== Mus musculus Mucosal pentraxin (Mptx1) [Q8R1M8] ==

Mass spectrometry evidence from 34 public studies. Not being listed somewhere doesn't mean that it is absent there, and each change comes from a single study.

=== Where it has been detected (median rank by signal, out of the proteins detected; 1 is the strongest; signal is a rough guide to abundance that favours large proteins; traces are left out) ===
  intestinal crypt (Paneth cell-enriched) | #21 of 1000 (1 study)
  colon contents | #12 of 21 (1 study)
  feces (Mus musculus with microbial community) | #42 of 170 (1 study)
  distal colon | #320 of 6000 (1 study)
  small intestine | #400 of 6900 (1 study)
  cecal contents (microbial community with Mus musculus) | #210 of 1800 (1 study)
  colon enterocytes | #300 of 1500 (1 study)
  intestinal epithelial cells | #800 of 7300 (1 study)
  colon | #550 of 3300 (8 studies, middle half 100 to 2000)
  colon secretory progenitor cells | #450 of 1100 (1 study)
  colon absorptive progenitor cells | #550 of 1600 (1 study)
  feces | #450 of 990 (1 study)
  colon epithelial cells | #1000 of 4700 (3 studies, 360 to 3500)
  jejunum | #1100 of 4500 (2 studies, 150 to 2000)
  intestine | #1500 of 8000 (1 study)
  intestinal crypts | #1100 of 3800 (2 studies, 350 to 1800)
  intestinal organoids | #1600 of 4400 (2 studies, 1100 to 2000)
  colon (Mus musculus with Citrobacter rodentium) | #1600 of 4700 (1 study)
  large intestine | #2500 of 7300 (1 study)
  proximal colon | #3400 of 5900 (1 study)

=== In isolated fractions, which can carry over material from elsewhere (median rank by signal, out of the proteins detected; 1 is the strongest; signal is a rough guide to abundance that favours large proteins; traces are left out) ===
  feces, extracellular proteins (Mus musculus with microbial community) | #63 of 370 (1 study)

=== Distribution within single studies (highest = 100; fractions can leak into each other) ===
  intestinal crypt (Paneth cell-enriched) 100, intestinal smooth muscle 1, intestinal villus 1

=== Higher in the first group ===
  EpCAM+ colonic epithelial cells sorted from distal colon of C57BL/6 mice | C. rodentium-attached vs non-attached cells, CRM12 infection at 6 dpi | 1.7× (n=3)
  duodenum of adult MCPT5Cre x ST2f/f mast cell ST2 conditional knockout mice | Hpb infection (day 14) vs naive, in mast cell ST2 cKO mice | 9.4× (n=4)
  mouse small intestinal organoids grown in culture | hymeglusin vs untreated control | 2.4× (n=3)

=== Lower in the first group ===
  colon of adult C57BL/6 mice | DSS-induced colitis vs healthy control | 30× (n=2)
  EpCAM+ colonic epithelial cells sorted from distal colon of C57BL/6 mice | wild-type C. rodentium-attached cells (6 dpi) vs uninfected | 1.6× (n=3)
  distal colon of mice | treated vs untreated | 7× (n=8)
  intestinal epithelial cells isolated from the colon of mice | wild-type Citrobacter rodentium infection vs uninfected | 13× (n=2)
  intestinal epithelial cells isolated from the colon of mice | infection with Citrobacter rodentium lacking Map and EspF vs uninfected | 2.5× (n=2)
  small intestinal organoids from VillinCreER T2 Cdk8 flox/flox Cdk19 knockout mice | 4-OHT-induced Cdk8 deletion (Cdk8/19 knockout) vs ethanol vehicle | 2.1× (n=3)

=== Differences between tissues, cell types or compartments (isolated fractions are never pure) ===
  Mus musculus | distal vs proximal colon epithelium | quantified only in distal colon (n=4)
  laser-capture microdissected regions of mouse small intestine | crypt region (Paneth cell-enriched) vs villi | 540× higher (n=3)
  laser-capture microdissected regions of mouse small intestine | crypt region (Paneth cell-enriched) vs smooth muscle | 84× higher (n=3)
  Mus musculus | villi vs crypts, both pair-fed | 14× lower (n=7)